LOC_Os10g37630, Os10g0520600 protein in Oryza sativa

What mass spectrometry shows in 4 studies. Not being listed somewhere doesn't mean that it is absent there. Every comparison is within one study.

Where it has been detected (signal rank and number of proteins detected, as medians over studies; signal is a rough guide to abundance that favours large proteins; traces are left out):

• leaf	no. 1400 of 2900 (3 studies, 900 to 2300)
• shoot	no. 2000 of 4300 (1 study)
• shoot (Oryza sativa with Rhizoctonia solani)	no. 2000 of 4300 (1 study)